**COP9 signalosome complex subunit 3 (CSN3), Drosophila melanogaster**

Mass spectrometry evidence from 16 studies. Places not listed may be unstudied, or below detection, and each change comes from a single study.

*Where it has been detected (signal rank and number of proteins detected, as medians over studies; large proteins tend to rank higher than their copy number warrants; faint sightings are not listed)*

• preblastoderm embryo extract — rank 440 of 2500 (1 study)
• embryo — rank 500 of 1600 (1 study)
• testis — rank 1300 of 5700 (1 study)
• S2R+ cells — rank 1200 of 4200 (1 study)
• S2 cells (Drosophila melanogaster with Cricket paralysis virus) — rank 780 of 1400 (1 study)
• S2 cells — rank 790 of 1400 (1 study)
• prepupa — rank 2100 of 6900 (1 study)
• whole body — rank 1600 of 3100 (3 studies, 1100 to 3000)
• head — rank 2300 of 5300 (3 studies, 2200 to 2400)
• midgut — rank 1700 of 2400 (1 study)
• larva — rank 2800 of 5100 (2 studies, 2600 to 3100)

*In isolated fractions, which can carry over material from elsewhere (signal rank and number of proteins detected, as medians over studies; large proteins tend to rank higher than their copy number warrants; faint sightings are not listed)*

• ovarian somatic cells, chromatin — rank 150 of 690 (1 study)
• L2-4 cells, cytoplasm — rank 950 of 3300 (1 study)
• S2 cells, lipid droplets — rank 1200 of 4100 (1 study)